NIT2 – Omega-amidase NIT2 in Sus scrofa

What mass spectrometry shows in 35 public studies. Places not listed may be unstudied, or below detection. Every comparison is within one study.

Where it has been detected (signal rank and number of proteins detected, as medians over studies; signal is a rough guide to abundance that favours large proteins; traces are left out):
* kidney [no. 140 of 3300 (1 study)]
* right ventricle [no. 250 of 5000 (1 study)]
* left ventricle [no. 270 of 5000 (1 study)]
* left atrium [no. 300 of 5200 (1 study)]
* oocytes [no. 190 of 1700 (1 study)]
* right atrium [no. 330 of 5200 (1 study)]
* heart [no. 230 of 1400 (1 study)]
* pituitary gland [no. 520 of 6400 (1 study)]
* liver [no. 400 of 3700 (2 studies, 270 to 530)]
* lung lower lobe [no. 390 of 3200 (1 study)]
* lung upper lobe [no. 390 of 2900 (1 study)]
* pancreas [no. 620 of 6500 (2 studies, 490 to 760)]
* heart left ventricle [no. 400 of 2400 (2 studies, 380 to 410)]
* cerebral cortex [no. 550 of 4600 (1 study)]
* artery [no. 390 of 2100 (1 study)]
* heart [no. 420 of 2400 (1 study)]
* caudate nucleus [no. 630 of 5100 (1 study)]
* fermented sausage (Sus scrofa with Lactococcus lactis) [no. 440 of 1900 (1 study)]
* bladder urothelium [no. 260 of 490 (1 study)]
* lung [no. 610 of 2800 (2 studies, 540 to 680)]
* glomerulus [no. 450 of 1400 (1 study)]
* lung [no. 850 of 4200 (2 studies, 630 to 1100)]
* skeletal muscle [no. 810 of 3000 (1 study)]
* granulosa cells [no. 980 of 4300 (1 study)]
* pancreatic ductal organoids [no. 1500 of 8300 (1 study)]
* endometrium [no. 1300 of 5100 (1 study)]
* peripheral blood mononuclear cells [no. 960 of 2800 (1 study)]
* breast [no. 850 of 2200 (1 study)]
* longissimus dorsi muscle [no. 1300 of 5100 (1 study)]
* anterior pituitary cells [no. 1500 of 6400 (1 study)]
* airway leukocytes [no. 1000 of 2400 (1 study)]
* sperm [no. 990 of 1800 (1 study)]
* sperm [no. 1000 of 1700 (1 study)]
* distal colon [no. 1700 of 3200 (1 study)]
* duodenum [no. 1900 of 3500 (1 study)]
* stomach pylorus [no. 1800 of 3000 (1 study)]
* jejunum [no. 2100 of 3500 (1 study)]
* ileum [no. 2300 of 3300 (1 study)]

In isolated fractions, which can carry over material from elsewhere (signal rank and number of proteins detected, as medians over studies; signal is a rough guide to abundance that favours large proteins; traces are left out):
* kidney, cytosol [no. 53 of 1600 (1 study)]
* seminal plasma, extracellular vesicles [no. 310 of 1700 (2 studies, 250 to 380)]
* artery, decellularized extracellular matrix [no. 480 of 2400 (1 study)]
* liver, cytosol [no. 340 of 1300 (1 study)]

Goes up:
* 6 months vs 0 months old, small-body Lijiang pigs — longissimus dorsi muscle of small-body Lijiang pigs — 1.5× (n=3)